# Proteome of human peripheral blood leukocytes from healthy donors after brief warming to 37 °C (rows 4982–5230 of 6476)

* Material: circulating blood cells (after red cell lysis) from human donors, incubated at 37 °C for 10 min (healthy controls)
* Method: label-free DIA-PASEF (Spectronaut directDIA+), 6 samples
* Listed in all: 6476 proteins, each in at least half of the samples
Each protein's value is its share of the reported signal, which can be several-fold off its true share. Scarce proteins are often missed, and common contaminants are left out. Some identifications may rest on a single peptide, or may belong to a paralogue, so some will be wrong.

Rank,Gene,Name,Share (ppm)
4982,CAMK1D,Calcium/calmodulin-dependent protein kinase type 1D,5.2
4983,SETD1A,Histone-lysine N-methyltransferase SETD1A,5.2
4984,ARFGAP3,ADP-ribosylation factor GTPase-activating protein 3,5.1
4985,NCOA2,Nuclear receptor coactivator 2,5.1
4986,FBXL20,F-box/LRR-repeat protein 20,5.1
4987,KATNB1,Katanin p80 WD40 repeat-containing subunit B1,5.1
4988,PDE4D,"3',5'-cyclic-AMP phosphodiesterase 4D",5.1
4989,DMAP1,DNA methyltransferase 1-associated protein 1,5.1
4990,SETX,Probable helicase senataxin,5.1
4991,DTNBP1,Dysbindin,5.1
4992,TSC2,Tuberin,5.1
4993,PHF8,Histone lysine demethylase PHF8,5.1
4994,PTPN4,Tyrosine-protein phosphatase non-receptor type 4,5.1
4995,SLC11A2,Natural resistance-associated macrophage protein 2,5.1
4996,SREK1,Splicing regulatory glutamine/lysine-rich protein 1,5.1
4997,PTDSS1,Phosphatidylserine synthase 1,5.1
4998,SIDT1,SID1 transmembrane family member 1,5.1
4999,MTOR,Serine/threonine-protein kinase mTOR,5.1
5000,AFF4,AF4/FMR2 family member 4,5.1
5001,ATXN1,Ataxin-1,5.1
5002,TMX2,Thioredoxin-related transmembrane protein 2,5.1
5003,CCR1,C-C chemokine receptor type 1,5.1
5004,LRCH3,DISP complex protein LRCH3,5.1
5005,CHMP5,Charged multivesicular body protein 5,5.1
5006,HLA-DOA,"HLA class II histocompatibility antigen, DO alpha chain",5.1
5007,NAIP,Baculoviral IAP repeat-containing protein 1,5.1
5008,UQCR11,Cytochrome b-c1 complex subunit 10,5.1
5009,PLCG1,"1-phosphatidylinositol 4,5-bisphosphate phosphodiesterase gamma-1",5
5010,GPATCH8,G patch domain-containing protein 8,5
5011,CD163,Scavenger receptor cysteine-rich type 1 protein M130,5
5012,LIN7C,Protein lin-7 homolog C,5
5013,MMUT,"Methylmalonyl-CoA mutase, mitochondrial",5
5014,R3HCC1,R3H and coiled-coil domain-containing protein 1,5
5015,RETREG2,Reticulophagy regulator 2,5
5016,HSPA13,Heat shock 70 kDa protein 13,5
5017,ERGIC3,Endoplasmic reticulum-Golgi intermediate compartment protein 3,5
5018,TTC5,Tetratricopeptide repeat protein 5,5
5019,COMMD2,COMM domain-containing protein 2,5
5020,ZFYVE27,Protrudin,5
5021,SIN3B,Paired amphipathic helix protein Sin3b,5
5022,DCAF1,DDB1- and CUL4-associated factor 1,5
5023,TREX1,Three-prime repair exonuclease 1,5
5024,VMAC,Vimentin-type intermediate filament-associated coiled-coil protein,5
5025,ZWILCH,Protein zwilch homolog,5
5026,BECN1,Beclin-1,5
5027,CSF3R,Granulocyte colony-stimulating factor receptor,5
5028,ATG16L1,Autophagy-related protein 16-1,5
5029,SIPA1L1,Signal-induced proliferation-associated 1-like protein 1,5
5030,NKAP,NF-kappa-B-activating protein,5
5031,RBM33,RNA-binding protein 33,5
5032,UBP1,Upstream-binding protein 1,5
5033,MTRES1,Mitochondrial transcription rescue factor 1,5
5034,DHX38,Pre-mRNA-splicing factor ATP-dependent RNA helicase PRP16,4.9
5035,YBX3,Y-box-binding protein 3,4.9
5036,SEC11C,Signal peptidase complex catalytic subunit SEC11C,4.9
5037,RPS6KB2,Ribosomal protein S6 kinase beta-2,4.9
5038,ZNF524,Zinc finger protein 524,4.9
5039,ST3GAL1/ST3GAL2,"CMP-N-acetylneuraminate-beta-galactosamide-alpha-2,3-sialyltransferase 1",4.9
5040,GAS2L1,Growth arrest specific 2 like 1,4.9
5041,MSH6,DNA mismatch repair protein Msh6,4.9
5042,NDRG2,Protein NDRG2,4.9
5043,L3HYPDH,Trans-3-hydroxy-L-proline dehydratase,4.9
5044,DDX60,Probable ATP-dependent RNA helicase DDX60,4.9
5045,ZNF384,Zinc finger protein 384,4.9
5046,SMC5,Structural maintenance of chromosomes protein 5,4.9
5047,GSK3A,Glycogen synthase kinase-3 alpha,4.9
5048,ARID1B,AT-rich interactive domain-containing protein 1B,4.9
5049,SYAP1,Synapse-associated protein 1,4.9
5050,IGLV3-21,Immunoglobulin lambda variable 3-21,4.9
5051,RTN4IP1,"NAD(P)H oxidoreductase RTN4IP1, mitochondrial",4.9
5052,CFI,Complement factor I,4.9
5053,C6orf47,Uncharacterized protein C6orf47,4.9
5054,TEP1,Telomerase protein component 1,4.9
5055,ZDHHC5,Palmitoyltransferase ZDHHC5,4.9
5056,ELOA,Elongin-A,4.9
5057,EIF4ENIF1,Eukaryotic translation initiation factor 4E transporter,4.8
5058,MIF4GD,MIF4G domain-containing protein,4.8
5059,CCNH,Cyclin-H,4.8
5060,TXNDC9,Thioredoxin domain-containing protein 9,4.8
5061,TSPAN33,Tetraspanin-33,4.8
5062,C19orf25,UPF0449 protein C19orf25,4.8
5063,TBC1D14,TBC1 domain family member 14,4.8
5064,FOXJ2,Forkhead box protein J2,4.8
5065,LHFPL2,LHFPL tetraspan subfamily member 2 protein,4.8
5066,ARID3B,AT-rich interactive domain-containing protein 3B,4.8
5067,MED21,Mediator of RNA polymerase II transcription subunit 21,4.8
5068,GNG11,Guanine nucleotide-binding protein G(I)/G(S)/G(O) subunit gamma-11,4.8
5069,TRMT6,tRNA (adenine(58)-N(1))-methyltransferase non-catalytic subunit TRM6,4.8
5070,MRPS27,Small ribosomal subunit protein mS27,4.8
5071,MRPL53,Large ribosomal subunit protein mL53,4.8
5072,FNBP1L,Formin-binding protein 1-like,4.8
5073,COX20,"Cytochrome c oxidase assembly protein COX20, mitochondrial",4.8
5074,EIF2AK4,eIF-2-alpha kinase GCN2,4.7
5075,POLD1,DNA polymerase delta catalytic subunit,4.7
5076,CLDN3,Claudin-3,4.7
5077,SCAF1,"Splicing factor, arginine/serine-rich 19",4.7
5078,MCM3AP,Germinal-center associated nuclear protein,4.7
5079,TIMM8B,Mitochondrial import inner membrane translocase subunit Tim8 B,4.7
5080,PHAF1,Phagosome assembly factor 1,4.7
5081,SPG11,Spatacsin,4.7
5082,CHM,Rab proteins geranylgeranyltransferase component A 1,4.7
5083,HCAR3/HCAR2,Hydroxycarboxylic acid receptor 3,4.7
5084,SURF1,Surfeit locus protein 1,4.7
5085,LAMA4,Laminin subunit alpha-4,4.7
5086,UBE2E3/UBE2E2,Ubiquitin-conjugating enzyme E2 E3,4.7
5087,PHF10,PHD finger protein 10,4.7
5088,RING1,E3 ubiquitin-protein ligase RING1,4.7
5089,SERGEF,Secretion-regulating guanine nucleotide exchange factor,4.7
5090,IKBIP,Inhibitor of nuclear factor kappa-B kinase-interacting protein,4.7
5091,ENOSF1,Mitochondrial enolase superfamily member 1,4.7
5092,HACL1,2-hydroxyacyl-CoA lyase 1,4.7
5093,CSNK1G1,Casein kinase I isoform gamma-1,4.7
5094,SLC2A6,"Solute carrier family 2, facilitated glucose transporter member 6",4.7
5095,KLHL36,Kelch-like protein 36,4.7
5096,GBA2,Non-lysosomal glucosylceramidase,4.7
5097,MRPL19,Large ribosomal subunit protein bL19m,4.7
5098,POM121L12,POM121-like protein 12,4.7
5099,WDR45,WD repeat domain phosphoinositide-interacting protein 4,4.7
5100,FER,Tyrosine-protein kinase Fer,4.7
5101,TACO1,Translational activator of cytochrome c oxidase 1,4.7
5102,HELZ,Probable helicase with zinc finger domain,4.7
5103,TARBP1,tRNA (guanosine(18)-2'-O)-methyltransferase TARBP1,4.7
5104,BTN3A2,Butyrophilin subfamily 3 member A2,4.6
5105,SMAP,Small acidic protein,4.6
5106,CCDC134,Coiled-coil domain-containing protein 134,4.6
5107,SLC27A1,Long-chain fatty acid transport protein 1,4.6
5108,DDX19B,ATP-dependent RNA helicase DDX19B,4.6
5109,TRPC6,Short transient receptor potential channel 6,4.6
5110,FCGRT,IgG receptor FcRn large subunit p51,4.6
5111,ZNF638,Zinc finger protein 638,4.6
5112,ERLEC1,Endoplasmic reticulum lectin 1,4.6
5113,BCAM,Basal cell adhesion molecule,4.6
5114,DHX57,Putative ATP-dependent RNA helicase DHX57,4.6
5115,RNF114,E3 ubiquitin-protein ligase RNF114,4.6
5116,GPX3,Glutathione peroxidase 3,4.6
5117,TAF1,Transcription initiation factor TFIID subunit 1,4.6
5118,DEPDC5,"DEP domain containing 5, GATOR1 subcomplex subunit",4.6
5119,FBXO2,F-box only protein 2,4.6
5120,STX18,Syntaxin-18,4.6
5121,GTF3C3,General transcription factor 3C polypeptide 3,4.6
5122,DHX36,ATP-dependent DNA/RNA helicase DHX36,4.6
5123,PCBP3,Poly(rC)-binding protein 3,4.6
5124,RBM5,RNA-binding protein 5,4.6
5125,HACD4,Very-long-chain (3R)-3-hydroxyacyl-CoA dehydratase 4,4.6
5126,PLEKHB2,Pleckstrin homology domain-containing family B member 2,4.6
5127,MRPL49,Large ribosomal subunit protein mL49,4.6
5128,MT-CYB,Cytochrome b,4.6
5129,EIF2D,Eukaryotic translation initiation factor 2D,4.6
5130,ATXN10,Ataxin-10,4.6
5131,AGFG2,Arf-GAP domain and FG repeat-containing protein 2,4.6
5132,UAP1,UDP-N-acetylhexosamine pyrophosphorylase,4.6
5133,EMC10,ER membrane protein complex subunit 10,4.6
5134,RNF149,E3 ubiquitin-protein ligase RNF149,4.5
5135,ANKMY2,Ankyrin repeat and MYND domain-containing protein 2,4.5
5136,ANKLE2,Ankyrin repeat and LEM domain-containing protein 2,4.5
5137,NDUFB6,NADH dehydrogenase [ubiquinone] 1 beta subcomplex subunit 6,4.5
5138,SDE2,Splicing regulator SDE2,4.5
5139,SAP30BP,SAP30-binding protein,4.5
5140,ELF1,ETS-related transcription factor Elf-1,4.5
5141,ATP11C,Phospholipid-transporting ATPase IG,4.5
5142,CD109,CD109 antigen,4.5
5143,WDR45B,WD repeat domain phosphoinositide-interacting protein 3,4.5
5144,XK,Endoplasmic reticulum membrane adapter protein XK,4.5
5145,PDGFB,Platelet-derived growth factor subunit B,4.5
5146,NOL11,Nucleolar protein 11,4.5
5147,CASP9,Caspase-9,4.5
5148,CD40,Tumor necrosis factor receptor superfamily member 5,4.5
5149,HLA-DPA1,"HLA class II histocompatibility antigen, DP alpha 1 chain",4.5
5150,SI,"Sucrase-isomaltase, intestinal",4.5
5151,IMP3,U3 small nucleolar ribonucleoprotein protein IMP3,4.5
5152,SH3BP5L,SH3 domain-binding protein 5-like,4.5
5153,SPINT2,Kunitz-type protease inhibitor 2,4.5
5154,RMND5A,E3 ubiquitin-protein transferase RMND5A,4.5
5155,MFSD6,Major facilitator superfamily domain-containing protein 6,4.5
5156,TAX1BP3,Tax1-binding protein 3,4.5
5157,ASNS,Asparagine synthetase [glutamine-hydrolyzing],4.5
5158,EZH2,Histone-lysine N-methyltransferase EZH2,4.5
5159,ITGB7,Integrin beta-7,4.5
5160,RBSN,Rabenosyn-5,4.5
5161,RBM28,RNA-binding protein 28,4.5
5162,CETN2,Centrin-2,4.5
5163,NAA16,"N-alpha-acetyltransferase 16, NatA auxiliary subunit",4.5
5164,PAFAH2,"Platelet-activating factor acetylhydrolase 2, cytoplasmic",4.4
5165,PYCR2,Pyrroline-5-carboxylate reductase 2,4.4
5166,CLIP2,CAP-Gly domain-containing linker protein 2,4.4
5167,ITIH1,Inter-alpha-trypsin inhibitor heavy chain H1,4.4
5168,BCL9L,B-cell CLL/lymphoma 9-like protein,4.4
5169,CISD3,"CDGSH iron-sulfur domain-containing protein 3, mitochondrial",4.4
5170,TAF8,Transcription initiation factor TFIID subunit 8,4.4
5171,DNAAF10,Dynein axonemal assembly factor 10,4.4
5172,PHF23,PHD finger protein 23,4.4
5173,MRPS26,Small ribosomal subunit protein mS26,4.4
5174,LRRC4,Leucine-rich repeat-containing protein 4,4.4
5175,CLPTM1L,Lipid scramblase CLPTM1L,4.4
5176,SEPHS2,"Selenide, water dikinase 2",4.4
5177,CROT,Peroxisomal carnitine O-octanoyltransferase,4.4
5178,ZGPAT,Zinc finger CCCH-type with G patch domain-containing protein,4.4
5179,ETS1,Protein C-ets-1,4.4
5180,FKBPL,FK506-binding protein-like,4.4
5181,TBL2,Transducin beta-like protein 2,4.3
5182,CALCOCO1,Calcium-binding and coiled-coil domain-containing protein 1,4.3
5183,NDUFAF8,NADH dehydrogenase [ubiquinone] 1 alpha subcomplex assembly factor 8,4.3
5184,TBC1D7,TBC1 domain family member 7,4.3
5185,PRPF39,Pre-mRNA-processing factor 39,4.3
5186,RFTN1,Raftlin,4.3
5187,MAP3K4,Mitogen-activated protein kinase kinase kinase 4,4.3
5188,PKHD1L1,Fibrocystin-L,4.3
5189,MZT1,Mitotic-spindle organizing protein 1,4.3
5190,MAN1A1,"Mannosyl-oligosaccharide 1,2-alpha-mannosidase IA",4.3
5191,YOD1,Ubiquitin thioesterase OTU1,4.3
5192,KHNYN,Protein KHNYN,4.3
5193,PACSIN1,Protein kinase C and casein kinase substrate in neurons protein 1,4.3
5194,AGO3,Protein argonaute-3,4.3
5195,AKR1C1,Aldo-keto reductase family 1 member C1,4.3
5196,ZC3HAV1L,Zinc finger CCCH-type antiviral protein 1-like,4.3
5197,CELF1,CUGBP Elav-like family member 1,4.3
5198,KXD1,KxDL motif-containing protein 1,4.3
5199,FRMD8/FRMD8P1,FERM domain-containing protein 8,4.3
5200,EHMT1,Histone-lysine N-methyltransferase EHMT1,4.3
5201,CEP97,Centrosomal protein of 97 kDa,4.3
5202,SIK3,Serine/threonine-protein kinase SIK3,4.3
5203,ZC3H14,Zinc finger CCCH domain-containing protein 14,4.3
5204,MRPL27,Large ribosomal subunit protein bL27m,4.3
5205,MOV10,Helicase MOV-10,4.3
5206,CDK2AP1/CDK2AP2,Cyclin-dependent kinase 2-associated protein 1,4.3
5207,DBT,"Lipoamide acyltransferase component of branched-chain alpha-keto acid dehydrogenase complex, mitochondrial",4.3
5208,RUNX3,Runt-related transcription factor 3,4.3
5209,ZDHHC2,Palmitoyltransferase ZDHHC2,4.3
5210,PEX14,Peroxisomal membrane protein PEX14,4.3
5211,PDZD8,PDZ domain-containing protein 8,4.3
5212,METTL21A,Protein N-lysine methyltransferase METTL21A,4.3
5213,PPHLN1,Periphilin-1,4.2
5214,ORAI1,Calcium release-activated calcium channel protein 1,4.2
5215,TAPBPL,Tapasin-related protein,4.2
5216,MADD,MAP kinase-activating death domain protein,4.2
5217,UBE2B,Ubiquitin-conjugating enzyme E2 B,4.2
5218,PPM1L,Protein phosphatase 1L,4.2
5219,ERCC5,DNA excision repair protein ERCC-5,4.2
5220,CFDP1,Craniofacial development protein 1,4.2
5221,CCSAP,"Centriole, cilia and spindle-associated protein",4.2
5222,CLEC2L,C-type lectin domain family 2 member L,4.2
5223,KEAP1,Kelch-like ECH-associated protein 1,4.2
5224,RICTOR,Rapamycin-insensitive companion of mTOR,4.2
5225,IRF2BP2,Interferon regulatory factor 2-binding protein 2,4.2
5226,PFN2,Profilin-2,4.2
5227,SOWAHD,Ankyrin repeat domain-containing protein SOWAHD,4.2
5228,CCDC88C,Protein Daple,4.2
5229,MARS2,"Methionine--tRNA ligase, mitochondrial",4.2
5230,NUDT1,Oxidized purine nucleoside triphosphate hydrolase,4.2